Uncharacterized protein (ZMO0156), Zymomonas mobilis

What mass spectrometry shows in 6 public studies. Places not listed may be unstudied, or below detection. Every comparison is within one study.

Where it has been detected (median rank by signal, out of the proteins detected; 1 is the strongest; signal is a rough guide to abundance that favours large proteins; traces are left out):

cultured cells	#770 of 1500 (5 studies, 700 to 880)

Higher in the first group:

xylose-utilizing Zymomonas mobilis 2032 cells fermenting synthetic hydrolysate | lignocellulose-derived inhibitors vs none, mid-glucose phase | 1.9-fold (n=3)
xylose-utilizing Zymomonas mobilis 2032 cells fermenting synthetic hydrolysate | lignocellulose-derived inhibitors vs none, late-glucose phase | 1.8-fold (n=3)
Zymomonas mobilis ZM4 cultures grown anaerobically | 25% hydrolysate vs minimal medium | 1.6-fold (n=3)
Zymomonas mobilis ZM4 cultures grown anaerobically | 50% hydrolysate vs minimal medium | 2.8-fold (n=3)
Zymomonas mobilis ZM4 cultures grown anaerobically | 100% hydrolysate vs minimal medium | 3.5-fold (n=3)